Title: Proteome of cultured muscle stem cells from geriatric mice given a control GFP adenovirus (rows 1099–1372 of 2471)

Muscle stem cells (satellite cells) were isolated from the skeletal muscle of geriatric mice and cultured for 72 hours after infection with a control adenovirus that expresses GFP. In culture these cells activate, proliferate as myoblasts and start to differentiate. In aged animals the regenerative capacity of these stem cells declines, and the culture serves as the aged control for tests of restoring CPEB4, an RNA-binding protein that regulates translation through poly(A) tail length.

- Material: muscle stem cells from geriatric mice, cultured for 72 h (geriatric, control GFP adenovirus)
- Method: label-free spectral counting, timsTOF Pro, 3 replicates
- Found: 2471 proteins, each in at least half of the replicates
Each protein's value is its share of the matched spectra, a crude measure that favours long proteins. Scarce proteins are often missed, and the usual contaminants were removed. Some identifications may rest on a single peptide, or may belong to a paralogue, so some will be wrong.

gene_name	accession	description	amount (%)
Asah1	Q9WV54	Acid ceramidase	0.02
Gps1	Q99LD4	COP9 signalosome complex subunit 1	0.02
Srpra	Q9DBG7	Signal recognition particle receptor subunit alpha	0.02
Baz1b	Q9Z277	Tyrosine-protein kinase BAZ1B	0.02
Rps25	P62852	Small ribosomal subunit protein eS25	0.02
Blvrb	Q923D2	Flavin reductase (NADPH)	0.02
Dynlrb1	P62627	Dynein light chain roadblock-type 1	0.02
Lamtor5	Q9D1L9	Ragulator complex protein LAMTOR5	0.02
Etfb	Q9DCW4	Electron transfer flavoprotein subunit beta	0.02
Trip12	G5E870	E3 ubiquitin-protein ligase TRIP12	0.02
Actg1	P63260	Actin, cytoplasmic 2	0.02
Tcof1	O08784	Treacle protein	0.02
Rprd1b	Q9CSU0	Regulation of nuclear pre-mRNA domain-containing protein 1B	0.02
Vapb	Q9QY76	Vesicle-associated membrane protein-associated protein B	0.02
Adipoq	Q60994	Adiponectin	0.02
Casq2	O09161	Calsequestrin-2	0.02
Rrs1	Q9CYH6	Ribosome biogenesis regulatory protein homolog	0.02
Atp5pb	Q9CQQ7	ATP synthase peripheral stalk subunit b, mitochondrial	0.02
Arpc1b	Q9WV32	Actin-related protein 2/3 complex subunit 1B	0.02
Gclm	O09172	Glutamate--cysteine ligase regulatory subunit	0.02
Nup37	Q9CWU9	Nucleoporin Nup37	0.02
Ewsr1	Q61545	RNA-binding protein EWS	0.02
Ranbp3	Q9CT10	Ran-binding protein 3	0.02
Prkaca	P05132	cAMP-dependent protein kinase catalytic subunit alpha	0.02
Sec23ip	Q6NZC7	SEC23-interacting protein	0.02
Zc3h15	Q3TIV5	Zinc finger CCCH domain-containing protein 15	0.02
Snap47	Q8R570	Synaptosomal-associated protein 47	0.02
Memo1	Q91VH6	Protein MEMO1	0.02
Tsn	Q62348	Translin	0.02
Snrpe	P62305	Small nuclear ribonucleoprotein E	0.02
Polr1c	P52432	DNA-directed RNA polymerases I and III subunit RPAC1	0.02
Bpnt1	Q9Z0S1	3'(2'),5'-bisphosphate nucleotidase 1	0.02
Pitpnb	P53811	Phosphatidylinositol transfer protein beta isoform	0.02
Rpl30	P62889	Large ribosomal subunit protein eL30	0.02
Il1rap	Q61730	Interleukin-1 receptor accessory protein	0.02
Tomm34	Q9CYG7	Mitochondrial import receptor subunit TOM34	0.02
Dnpep	Q9Z2W0	Aspartyl aminopeptidase	0.02
Rpf2	Q9JJ80	Ribosome production factor 2 homolog	0.02
Maoa	Q64133	Amine oxidase [flavin-containing] A	0.02
Vps29	Q9QZ88	Vacuolar protein sorting-associated protein 29	0.02
Prkar1a	Q9DBC7	cAMP-dependent protein kinase type I-alpha regulatory subunit	0.02
Son	Q9QX47	Protein SON	0.02
Ehbp1l1	Q99MS7	EH domain-binding protein 1-like protein 1	0.02
Rnmt	Q9D0L8	mRNA cap guanine-N(7) methyltransferase	0.02
Cnot1	Q6ZQ08	CCR4-NOT transcription complex subunit 1	0.02
Acin1	Q9JIX8	Apoptotic chromatin condensation inducer in the nucleus	0.02
Pgm2	Q7TSV4	Phosphopentomutase	0.02
Ostf1	Q62422	Osteoclast-stimulating factor 1	0.02
Serpinf1	P97298	Pigment epithelium-derived factor	0.02
Mprip	P97434	Myosin phosphatase Rho-interacting protein	0.02
Actr3	Q99JY9	Actin-related protein 3	0.02
Nxf1	Q99JX7	Nuclear RNA export factor 1	0.02
Acadm	P45952	Medium-chain specific acyl-CoA dehydrogenase, mitochondrial	0.02
Tnni1	Q9WUZ5	Troponin I, slow skeletal muscle	0.02
Sar1b	Q9CQC9	Small COPII coat GTPase SAR1B	0.02
Pigs	Q6PD26	GPI-anchor transamidase component PIGS	0.02
Cstf2/Cstf2t	Q8BIQ5	Cleavage stimulation factor subunit 2	0.019
Aip	O08915	AH receptor-interacting protein	0.019
Adh5	P28474	Alcohol dehydrogenase class-3	0.019
Polr2b	Q8CFI7	DNA-directed RNA polymerase II subunit RPB2	0.019
Ptms	Q9D0J8	Parathymosin	0.019
Tbca	P48428	Tubulin-specific chaperone A	0.019
Tnnc1	P19123	Troponin C, slow skeletal and cardiac muscles	0.019
Tuba4a	P68368	Tubulin alpha-4A chain	0.019
Tnpo3	Q6P2B1	Transportin-3	0.018
Mycbp	Q9EQS3	c-Myc-binding protein	0.018
Golga2	Q921M4	Golgin subfamily A member 2	0.018
Ergic1	Q9DC16	Endoplasmic reticulum-Golgi intermediate compartment protein 1	0.018
Nomo1	Q6GQT9	BOS complex subunit NOMO1	0.018
Ngdn	Q9DB96	Neuroguidin	0.018
Nifk	Q91VE6	MKI67 FHA domain-interacting nucleolar phosphoprotein	0.018
Hibadh	Q99L13	3-hydroxyisobutyrate dehydrogenase, mitochondrial	0.018
Cox5a	P12787	Cytochrome c oxidase subunit 5A, mitochondrial	0.018
Stx12	Q9ER00	Syntaxin-12	0.018
Luc7l3	Q5SUF2	Luc7-like protein 3	0.018
Aatf	Q9JKX4	Protein AATF	0.018
Zw10	O54692	Centromere/kinetochore protein zw10 homolog	0.018
Bcar1	Q61140	Breast cancer anti-estrogen resistance protein 1	0.018
Ciapin1	Q8WTY4	Anamorsin	0.018
Ate1	Q9Z2A5	Arginyl-tRNA--protein transferase 1	0.018
Kpna6	O35345	Importin subunit alpha-7	0.018
Prepl	Q8C167	Prolyl endopeptidase-like	0.018
Rab7a	P51150	Ras-related protein Rab-7a	0.018
Rbmxl1	Q91VM5	RNA binding motif protein, X-linked-like-1	0.018
Baiap2l1	Q9DBJ3	BAR/IMD domain-containing adapter protein 2-like 1	0.018
Fkbp10	Q61576	Peptidyl-prolyl cis-trans isomerase FKBP10	0.018
Smarce1	O54941	SWI/SNF-related matrix-associated actin-dependent regulator of chromatin subfamily E member 1	0.018
Atad3a	Q925I1	ATPase family AAA domain-containing protein 3A	0.018
Csnk1a1	Q8BK63	Casein kinase I isoform alpha	0.018
Carhsp1	Q9CR86	Calcium-regulated heat stable protein 1	0.018
Lama1	P19137	Laminin subunit alpha-1	0.018
Mcu	Q3UMR5	Calcium uniporter protein, mitochondrial	0.018
Cbr1	P48758	Carbonyl reductase [NADPH] 1	0.018
Uba5	Q8VE47	Ubiquitin-like modifier-activating enzyme 5	0.018
Rpl28	P41105	Large ribosomal subunit protein eL28	0.018
Comt	O88587	Catechol O-methyltransferase	0.018
Hexim1	Q8R409	Protein HEXIM1	0.018
Sdhaf2	Q8C6I2	Succinate dehydrogenase assembly factor 2, mitochondrial	0.018
Prpsap1	Q9D0M1	Phosphoribosyl pyrophosphate synthase-associated protein 1	0.018
Utp20	Q5XG71	Small subunit processome component 20 homolog	0.018
Ugp2	Q91ZJ5	UTP--glucose-1-phosphate uridylyltransferase	0.018
Mix23	Q8R3Q6	Protein MIX23	0.018
Snx3	O70492	Sorting nexin-3	0.018
Las1l	A2BE28	Ribosomal biogenesis protein LAS1L	0.018
Gga2	Q6P5E6	ADP-ribosylation factor-binding protein GGA2	0.018
Npm3	Q9CPP0	Nucleoplasmin-3	0.018
Pno1	Q9CPS7	RNA-binding protein PNO1	0.018
Pfkp	Q9WUA3	ATP-dependent 6-phosphofructokinase, platelet type	0.018
Rpl31	P62900	Large ribosomal subunit protein eL31	0.018
Efl1	Q8C0D5	Elongation factor-like GTPase 1	0.018
Lig1	P37913	DNA ligase 1	0.018
Ptpa	P58389	Serine/threonine-protein phosphatase 2A activator	0.018
Ephx1	Q9D379	Epoxide hydrolase 1	0.018
Slc16a1	P53986	Monocarboxylate transporter 1	0.018
Nub1	P54729	NEDD8 ultimate buster 1	0.018
Prg4	Q9JM99	Proteoglycan 4	0.018
Ist1	Q9CX00	IST1 homolog	0.018
Rpl22l1	Q9D7S7	Ribosomal protein eL22-like 1	0.018
Ppp5c	Q60676	Serine/threonine-protein phosphatase 5	0.018
Atp5mf	P56135	ATP synthase F(0) complex subunit f, mitochondrial	0.018
Ddx46	Q569Z5	Probable ATP-dependent RNA helicase DDX46	0.018
Psma4	Q9R1P0	Proteasome subunit alpha type-4	0.018
Nrbp1	Q99J45	Nuclear receptor-binding protein	0.018
Ddah2	Q99LD8	Putative hydrolase DDAH2	0.018
Map2k1	P31938	Dual specificity mitogen-activated protein kinase kinase 1	0.018
Ptges3	Q9R0Q7	Prostaglandin E synthase 3	0.018
Hnrnpul2	Q00PI9	Heterogeneous nuclear ribonucleoprotein U-like protein 2	0.018
Park7	Q99LX0	Parkinson disease protein 7 homolog	0.018
Zc3h4	Q6ZPZ3	Zinc finger CCCH domain-containing protein 4	0.018
Ccdc6	D3YZP9	Coiled-coil domain-containing protein 6	0.018
Ccar2	Q8VDP4	Cell cycle and apoptosis regulator protein 2	0.018
Smchd1	Q6P5D8	Structural maintenance of chromosomes flexible hinge domain-containing protein 1	0.018
Rhoa	Q9QUI0	Transforming protein RhoA	0.018
Snrpb2	Q9CQI7	U2 small nuclear ribonucleoprotein B''	0.018
Uchl4/Uchl3	P58321	Ubiquitin carboxyl-terminal hydrolase isozyme L4	0.018
Lamb1	P02469	Laminin subunit beta-1	0.018
Klhl31	Q8BWA5	Kelch-like protein 31	0.018
Ccdc47	Q9D024	PAT complex subunit CCDC47	0.018
Nup50	Q9JIH2	Nuclear pore complex protein Nup50	0.018
Pfkl	P12382	ATP-dependent 6-phosphofructokinase, liver type	0.017
Hspa4l	P48722	Heat shock 70 kDa protein 4L	0.017
Ythdf1	P59326	YTH domain-containing family protein 1	0.017
Nol3	Q9D1X0	Nucleolar protein 3	0.017
Gbe1	Q9D6Y9	1,4-alpha-glucan-branching enzyme	0.017
Prkar2b	P31324	cAMP-dependent protein kinase type II-beta regulatory subunit	0.017
Atrx	Q61687	Transcriptional regulator ATRX	0.017
Spart	Q8R1X6	Spartin	0.017
Usp15	Q8R5H1	Ubiquitin carboxyl-terminal hydrolase 15	0.017
Hypk	Q9CR41	Huntingtin-interacting protein K	0.017
Atp5f1c	Q91VR2	ATP synthase F(1) complex subunit gamma, mitochondrial	0.017
Sumo2	P61957	Small ubiquitin-related modifier 2	0.017
Appl1	Q8K3H0	DCC-interacting protein 13-alpha	0.017
Isoc1	Q91V64	Isochorismatase domain-containing protein 1	0.017
Dhx29	Q6PGC1	ATP-dependent RNA helicase DHX29	0.017
Arpc4	P59999	Actin-related protein 2/3 complex subunit 4	0.017
Ahctf1	Q8CJF7	Protein ELYS	0.017
Nup188	Q6ZQH8	Nucleoporin NUP188	0.017
Aldh7a1	Q9DBF1	Alpha-aminoadipic semialdehyde dehydrogenase	0.017
Thoc2	B1AZI6	THO complex subunit 2	0.017
Fads3	Q9JJE7	Fatty acid desaturase 3	0.017
Larp4	Q8BWW4	La-related protein 4	0.017
Spr	Q64105	Sepiapterin reductase	0.017
Parva	Q9EPC1	Alpha-parvin	0.017
Nploc4	P60670	Nuclear protein localization protein 4 homolog	0.017
Suclg2	Q9Z2I8	Succinate--CoA ligase [GDP-forming] subunit beta, mitochondrial	0.017
Mki67	E9PVX6	Proliferation marker protein Ki-67	0.017
Map1s	Q8C052	Microtubule-associated protein 1S	0.017
Msh6	P54276	DNA mismatch repair protein Msh6	0.017
Dlg1	Q811D0	Disks large homolog 1	0.017
H1-4	P43274	Histone H1.4	0.017
Ddx19a	Q61655	ATP-dependent RNA helicase DDX19A	0.017
Zpr1	Q62384	Zinc finger protein ZPR1	0.017
Gar1	Q9CY66	H/ACA ribonucleoprotein complex subunit 1	0.017
Brix1	Q9DCA5	Ribosome biogenesis protein BRX1 homolog	0.017
Cmpk1	Q9DBP5	UMP-CMP kinase	0.017
Kank2	Q8BX02	KN motif and ankyrin repeat domain-containing protein 2	0.017
Pfdn6	Q03958	Prefoldin subunit 6	0.017
Mphosph10	Q810V0	U3 small nucleolar ribonucleoprotein protein MPP10	0.017
Rab5b	P61021	Ras-related protein Rab-5B	0.017
Enoph1	Q8BGB7	Enolase-phosphatase E1	0.017
Hdhd2	Q3UGR5	Haloacid dehalogenase-like hydrolase domain-containing protein 2	0.017
Dynlt1	P51807	Dynein light chain Tctex-type 1	0.017
Gstm2	P15626	Glutathione S-transferase Mu 2	0.017
Nsf	P46460	Vesicle-fusing ATPase	0.017
Ptk7	Q8BKG3	Inactive tyrosine-protein kinase 7	0.017
Atp6v1c1	Q9Z1G3	V-type proton ATPase subunit C 1	0.017
Csnk2b	P67871	Casein kinase II subunit beta	0.017
Rps11	P62281	Small ribosomal subunit protein uS17	0.017
Tbc1d15	Q9CXF4	TBC1 domain family member 15	0.017
Ipo4	Q8VI75	Importin-4	0.017
Dnajb4	Q9D832	DnaJ homolog subfamily B member 4	0.017
Ctnna2	Q61301	Catenin alpha-2	0.017
Fmr1	P35922	Fragile X messenger ribonucleoprotein 1	0.017
H1-0	P10922	Histone H1.0	0.017
Cdk2	P97377	Cyclin-dependent kinase 2	0.017
Clip1	Q922J3	CAP-Gly domain-containing linker protein 1	0.017
Nop53	Q8BK35	Ribosome biogenesis protein NOP53	0.017
Lrrc47	Q505F5	Leucine-rich repeat-containing protein 47	0.017
Cav1	P49817	Caveolin-1	0.017
Acsl3	Q9CZW4	Fatty acid CoA ligase Acsl3	0.017
Nudt21	Q9CQF3	Cleavage and polyadenylation specificity factor subunit 5	0.017
Letm1	Q9Z2I0	Mitochondrial proton/calcium exchanger protein	0.017
Prpf31	Q8CCF0	U4/U6 small nuclear ribonucleoprotein Prp31	0.017
Aldh4a1	Q8CHT0	Delta-1-pyrroline-5-carboxylate dehydrogenase, mitochondrial	0.017
Farsb	Q9WUA2	Phenylalanine--tRNA ligase beta subunit	0.017
Ube4b	Q9ES00	Ubiquitin conjugation factor E4 B	0.017
Uqcrfs1	Q9CR68	Cytochrome b-c1 complex subunit Rieske, mitochondrial	0.017
Igf2r	Q07113	Cation-independent mannose-6-phosphate receptor	0.017
Prpsap2	Q8R574	Phosphoribosyl pyrophosphate synthase-associated protein 2	0.017
Aqr	Q8CFQ3	RNA helicase aquarius	0.017
Smarca4/Smarca2	Q3TKT4	SWI/SNF-related matrix-associated actin-dependent regulator of chromatin subfamily A member 4	0.017
Magoh/Magohb	P61327	Protein mago nashi homolog	0.017
Ankrd17	Q99NH0	Ankyrin repeat domain-containing protein 17	0.017
Acat2	Q8CAY6	Acetyl-CoA acetyltransferase, cytosolic	0.017
Rbm25	B2RY56	RNA-binding protein 25	0.017
Rwdd1	Q9CQK7	RWD domain-containing protein 1	0.017
Btf3l4	Q9CQH7	Transcription factor BTF3 homolog 4	0.016
Samhd1	Q60710	Deoxynucleoside triphosphate triphosphohydrolase SAMHD1	0.016
Vps4b	P46467	Vacuolar protein sorting-associated protein 4B	0.016
Nudt2	P56380	Bis(5'-nucleosyl)-tetraphosphatase [asymmetrical]	0.016
Smtn	Q921U8	Smoothelin	0.016
Slk	O54988	STE20-like serine/threonine-protein kinase	0.015
Prune1	Q8BIW1	Exopolyphosphatase PRUNE1	0.015
Dhx30	Q99PU8	ATP-dependent RNA helicase DHX30	0.015
Map2k2	Q63932	Dual specificity mitogen-activated protein kinase kinase 2	0.015
Ndufa8	Q9DCJ5	NADH dehydrogenase [ubiquinone] 1 alpha subcomplex subunit 8	0.015
Gnas	P63094	Guanine nucleotide-binding protein G(s) subunit alpha isoforms short	0.015
Gmfb	Q9CQI3	Glia maturation factor beta	0.015
Vcam1	P29533	Vascular cell adhesion protein 1	0.015
Mrps31	Q61733	Small ribosomal subunit protein mS31	0.015
Gtf2e2	Q9D902	General transcription factor IIE subunit 2	0.015
Nhlrc2	Q8BZW8	NHL repeat-containing protein 2	0.015
Pds5b	Q4VA53	Sister chromatid cohesion protein PDS5 homolog B	0.015
Ubl4a	P21126	Ubiquitin-like protein 4A	0.015
Eif4g3	Q80XI3	Eukaryotic translation initiation factor 4 gamma 3	0.015
Usp19	Q3UJD6	Ubiquitin carboxyl-terminal hydrolase 19	0.015
Enah	Q03173	Protein enabled homolog	0.015
Cmtr1	Q9DBC3	Cap-specific mRNA (nucleoside-2'-O-)-methyltransferase 1	0.015
Grb10	Q60760	Growth factor receptor-bound protein 10	0.015
Anapc1	P53995	Anaphase-promoting complex subunit 1	0.015
Ddx20	Q9JJY4	Probable ATP-dependent RNA helicase DDX20	0.015
Emc2	Q9CRD2	ER membrane protein complex subunit 2	0.015
Rrad	O88667	GTP-binding protein RAD	0.015
Rps26	P62855	Small ribosomal subunit protein eS26	0.015
Ppp2r1b	Q7TNP2	Serine/threonine-protein phosphatase 2A 65 kDa regulatory subunit A beta isoform	0.015
Safb	D3YXK2	Scaffold attachment factor B1	0.015
Fis1	Q9CQ92	Mitochondrial fission 1 protein	0.015
Hsd17b12	O70503	Very-long-chain 3-oxoacyl-CoA reductase	0.015
Cryz	P47199	Quinone oxidoreductase	0.015
Nans	Q99J77	N-acetylneuraminate-9-phosphate synthase	0.015
Pgam2	O70250	Phosphoglycerate mutase 2	0.015
Cpt2	P52825	Carnitine O-palmitoyltransferase 2, mitochondrial	0.015
Ldhb	P16125	L-lactate dehydrogenase B chain	0.015
Nup98	Q6PFD9	Nuclear pore complex protein Nup98-Nup96	0.015
Wdr46	Q9Z0H1	WD repeat-containing protein 46	0.015
Eif4h	Q9WUK2	Eukaryotic translation initiation factor 4H	0.015
Zbtb20	Q8K0L9	Zinc finger and BTB domain-containing protein 20	0.015
Hgs	Q99LI8	Hepatocyte growth factor-regulated tyrosine kinase substrate	0.015
Ilkap	Q8R0F6	Integrin-linked kinase-associated serine/threonine phosphatase 2C	0.015
Egfr	Q01279	Epidermal growth factor receptor	0.015
Chtop	Q9CY57	Chromatin target of PRMT1 protein	0.015
Tbl1x	Q9QXE7	F-box-like/WD repeat-containing protein TBL1X	0.015
Acbd3	Q8BMP6	Golgi resident protein GCP60	0.015
Ythdf3	Q8BYK6	YTH domain-containing family protein 3	0.015
Gclc	P97494	Glutamate--cysteine ligase catalytic subunit	0.015
Mrpl44	Q9CY73	Large ribosomal subunit protein mL44	0.015
Erp29	P57759	Endoplasmic reticulum resident protein 29	0.015
Trio	Q0KL02	Triple functional domain protein	0.015
Ndufs3	Q9DCT2	NADH dehydrogenase [ubiquinone] iron-sulfur protein 3, mitochondrial	0.015
Ubqln2	Q9QZM0	Ubiquilin-2	0.015
Isyna1	Q9JHU9	Inositol-3-phosphate synthase 1	0.015
Psmd4	O35226	26S proteasome non-ATPase regulatory subunit 4	0.015
Mtmr2	Q9Z2D1	Phosphatidylinositol-3,5-bisphosphate 3-phosphatase MTMR2	0.015
Morf4l1	P60762	Mortality factor 4-like protein 1	0.015